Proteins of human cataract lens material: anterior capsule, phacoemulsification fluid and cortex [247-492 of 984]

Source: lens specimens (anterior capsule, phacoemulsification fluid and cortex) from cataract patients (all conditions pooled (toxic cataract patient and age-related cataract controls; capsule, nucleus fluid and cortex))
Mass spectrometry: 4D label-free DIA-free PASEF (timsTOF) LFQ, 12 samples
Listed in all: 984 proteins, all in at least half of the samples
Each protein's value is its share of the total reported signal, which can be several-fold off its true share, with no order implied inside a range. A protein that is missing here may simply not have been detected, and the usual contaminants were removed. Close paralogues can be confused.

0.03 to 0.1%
gene	accession
ABHD14B	Q96IU4
ADH5	P11766
AKR7A2	O43488
ALAD	P13716
ALDH9A1	P49189
ARL3	P36405
ATP1A1	P05023
CAVIN1	Q6NZI2
CERK	Q8TCT0
CPNE3	O75131
CYRIB	Q9NUQ9
EIF4A1	P60842
EPB41L1	Q9H4G0
FASN	P49327
GALM	Q96C23
GARS1	P41250
GMPR2	Q9P2T1
GNB2	P62879
GNPDA1	P46926
HAGH	Q16775
IGHG3	P01860
ISOC1	Q96CN7
JUP	P14923
NAP1L4	Q99733
NDUFA11	Q86Y39
NRCAM	Q92823
PAFAH1B1	P43034
PCYT2	Q99447
PGLS	O95336
PPP1CB	P62140
PPP2R1A	P30153
PREP	P48147
PSMA5	P28066
RAP1B/RAP1BL	P61224
SERPINF1	P36955
TDRD7	Q8NHU6
THY1	P04216
TPM1	D9YZV5
TXN	P10599
VAT1	Q99536
VDAC2	P45880
YWHAB	P31946

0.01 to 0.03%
gene	accession
ACO1	P21399
ACTN1	P12814
ACTR10	Q9NZ32
ACTR1B	P42025
ACTR2	P61160
AGL	P35573
ANXA7	P20073
AP2B1	P63010
AP2S1	P53680
APOE	P02649
AQP5	P55064
ARF1/ARF3	P84077
ARPC1A	E9PF58
ARPC2	O15144
ARPC4	P59998
ASMTL	O95671
ATIC	P31939
ATP5F1A	P25705
ATP5MF	P56134
ATP5PB	P24539
ATP5PO	P48047
ATP6V1H	Q9UI12
B7ZB56	B7ZB56
BLVRA	P53004
C4A	P0C0L4
CA4	P22748
CADM2	Q8N3J6
CAPZA2	P47755
CAPZB	P47756
CD59	P13987
CDH2	P19022
CFL2	Q9Y281
CNN3	Q15417
COASY	Q13057
COL6A2	P12110
COMT	P21964
COPS2	P61201
COPS3	Q9UNS2
COPS4	Q9BT78
COPS6	Q7L5N1
COX4I1	P13073
CP	P00450
CRYGA	P11844
CUL5	Q93034
CUTA	O60888
DARS1	P14868
DBI	P07108
DCTN2	Q13561
DCXR	Q7Z4W1
DDB1	Q16531
DKFZp686J1372	Q5HYB6
DNAJA1	P31689
DNM1L	O00429
DYNLL2	Q96FJ2
ECHS1	P30084
EIF2S1	P05198
EIF3A	Q14152
EIF3B	P55884
EIF3L	Q9Y262
EIF5A/EIF5AL1	P63241
ELOC	Q15369
EML2	O95834
ENO3	P13929
FABP3	P05413
FBXO17	Q96EF6
FGG	P02679
FHL1	Q13642
FKBP4	Q02790
FN1	P02751
FN3KRP	Q9HA64
FTL	P02792
GALE	Q14376
GBE1	Q04446
GLO1	Q04760
GLOD4	Q9Y3E8
GOT1	P17174
GPD1L	Q8N335
GPS1	Q13098
GRHPR	Q9UBQ7
HDHD2	Q9H0R4
HNRNPF	P52597
HNRNPH1	P31943
HNRNPK	B4DUQ1
HSDL1	Q3SXM5
HSPA2	P54652
HSPA4	P34932
HSPG2	P98160
IGHG4	P01861
IMPDH1	P20839
IMPDH2	P12268
IPO7	O95373
ISYNA1	Q9NPH2
JAM3	Q9BX67
KYAT1	Q16773
LAMC1	P11047
LANCL1	O43813
LMCD1	Q9NZU5
LTA4H	P09960
LYZ	P61626
MAN2C1	Q9NTJ4
MAPK3	P27361
MAT2A	P31153
MGLL	Q99685
MYDGF	Q969H8
MYH14	Q7Z406
MYH9	P35579
MYL6	P60660
NAMPT	P43490
NAP1L1	P55209
NAXD	Q8IW45
NCAM1	P13591
NIF3L1	Q9GZT8
NUDC	Q9Y266
NUDT16L1	Q9BRJ7
OLA1	Q9NTK5
OTUB1	Q96FW1
PCBD1	P61457
PCBP1	Q15365
PDCD4	Q53EL6
PDIA3	P30101
PDXK	O00764
PEA15	Q15121
PELO	Q9BRX2
PEPD	P12955
PFKM	P08237
PFKP	Q01813
PGM1	P36871
PHGDH	O43175
PHPT1	Q9NRX4
PIP5KL1	Q5T9C9
PITHD1	Q9GZP4
PLIN3	O60664
PLS3	P13797
PNP	P00491
PPP1R7	Q15435
PPP6C	O00743
PRKACA/PRKACB	P17612
PRKAR1A	P10644
PSMA2	P25787
PSMA3	P25788
PSMA4	P25789
PSMA7	O14818
PSMB2	P49721
PSMB3	P49720
PSMB4	P28070
PSMC5	P62195
PSMD1	Q99460
PSMD12	O00232
PSMD13	Q9UNM6
PSMD14	O00487
PSMD2	Q13200
PSMD3	O43242
PTGR1	Q14914
PURA	Q00577
PYGL	P06737
RAB1B	Q9H0U4
RAB21	Q9UL25
RAB2A/RAB2B	P61019
RAB5C	P51148
RAB7A	P51149
RABGGTA	Q92696
RABGGTB	P53611
RACK1	P63244
RDX	P35241
RNPEP	Q9H4A4
RO60	P10155
RTCA	O00442
RTN4	Q6IPN0
SCRN1	Q12765
SCRN2	Q96FV2
SELENBP1	Q13228
SERPINB1	P30740
SHMT1	P34896
SIPA1L1	O43166
SLC25A6	P12236
SLC2A1	P11166
SMYD5	Q6GMV2
SPTB	A0A024R674
SPTBN2	O15020
TALDO1	P37837
TBCA	O75347
TBCB	Q99426
TBCD	Q9BTW9
TF	P02787
TGM2	P21980
TNPO2	O14787
TPT1	P13693
TSN	Q15631
TSNAX	Q99598
TTR	P02766
TWF1	Q12792
UBA1	P22314
UBA6	A0AVT1
UCHL3	P15374
UGP2	Q16851
USP5	P45974
VARS1	P26640
VCL	P18206
VDAC1	P21796
VPS35	Q96QK1
WDR77	Q9BQA1
XPOT	O43592
YKT6	O15498
YWHAQ	P27348